## PPFIA4 PTPRF interacting protein alpha 4 in Macaca fascicularis [A0A2K5U547]

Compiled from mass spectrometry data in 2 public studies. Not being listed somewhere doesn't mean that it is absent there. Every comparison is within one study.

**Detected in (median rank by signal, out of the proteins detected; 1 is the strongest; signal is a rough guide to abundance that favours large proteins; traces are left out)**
cerebral cortex: #380 of 5300 (1 study)
spinal cord: #2300 of 5200 (1 study)

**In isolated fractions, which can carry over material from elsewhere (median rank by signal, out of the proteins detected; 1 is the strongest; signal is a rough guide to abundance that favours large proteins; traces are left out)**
cerebral cortex, synaptosomes: #2100 of 7900 (1 study)